Title: Tb927.3.1590 (mitochondrial RNA binding complex 1 subunit), Trypanosoma brucei

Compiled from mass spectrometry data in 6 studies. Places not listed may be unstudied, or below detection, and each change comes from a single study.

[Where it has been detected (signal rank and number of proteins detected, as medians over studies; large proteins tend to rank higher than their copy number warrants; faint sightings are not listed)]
bloodstream form | rank 610 of 3900 (1 study)
cultured cells | rank 820 of 3700 (4 studies, 580 to 950)

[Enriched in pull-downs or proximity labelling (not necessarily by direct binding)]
eYFP-MVP1 pull-down vs untagged parental control, Triton X-100 high salt — anti-GFP pull-downs from procyclic-form Trypanosoma brucei brucei cells — quantified only in eYFP-MVP1 (n=3)